Transketolase (tkt) in Bacillus subtilis

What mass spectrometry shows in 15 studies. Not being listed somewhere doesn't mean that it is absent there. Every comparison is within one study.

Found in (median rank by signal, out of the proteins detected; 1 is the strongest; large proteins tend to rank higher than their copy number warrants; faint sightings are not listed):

* pellicle biofilm [#32 of 2500 (1 study)]
* spores and germinating cells [#38 of 1500 (1 study)]
* spores [#40 of 1500 (2 studies, 24 to 57)]
* cultured cells [#47 of 1600 (9 studies, middle half 28 to 88)]

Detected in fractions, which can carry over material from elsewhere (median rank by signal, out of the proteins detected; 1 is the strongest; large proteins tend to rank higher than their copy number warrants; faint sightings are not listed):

* cultured cells, soluble fraction [#40 of 1700 (1 study)]
* cultured cells, cytosol [#76 of 930 (2 studies, 44 to 110)]

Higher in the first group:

* 30 min at 54 °C vs before heat shock, wild type, in Bacillus subtilis cultures grown in LB medium at 37 °C: 1.6× (n=3)
* 60 min at 54 °C vs before heat shock, wild type, in Bacillus subtilis cultures grown in LB medium at 37 °C: 1.6× (n=3)
* 30 min at 54 °C vs before heat shock, ymcA deletion, in Bacillus subtilis cultures grown in LB medium at 37 °C: 1.6× (n=3)
* 60 min at 54 °C vs before heat shock, ymcA deletion, in Bacillus subtilis cultures grown in LB medium at 37 °C: 1.9× (n=3)